Title: PA1015 Probable transcriptional regulator in Pseudomonas aeruginosa [Q9I4V8]

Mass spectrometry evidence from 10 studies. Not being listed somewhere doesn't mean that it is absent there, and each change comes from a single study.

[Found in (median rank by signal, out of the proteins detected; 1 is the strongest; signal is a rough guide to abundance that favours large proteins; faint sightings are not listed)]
  cultured cells (Pseudomonas aeruginosa with Pseudomonas phage phiKZ)	rank 1300 of 3000 (2 studies)
  cultured cells	rank 1600 of 3500 (6 studies, 1300 to 2000)
  cultured cells (Pseudomonas aeruginosa with Pseudomonas phage WCHPA-P1)	rank 1700 of 3400 (1 study)

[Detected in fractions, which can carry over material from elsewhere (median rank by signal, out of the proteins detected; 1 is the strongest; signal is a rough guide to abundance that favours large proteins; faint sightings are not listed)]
  cultured cells, extracellular vesicles	rank 440 of 1800 (1 study)

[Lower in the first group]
  carbenicillin (4 h) vs untreated 4 h control, in Pseudomonas aeruginosa clinical isolate LESB58 grown in cation-adjusted Mueller-Hinton broth: 3× (n=4)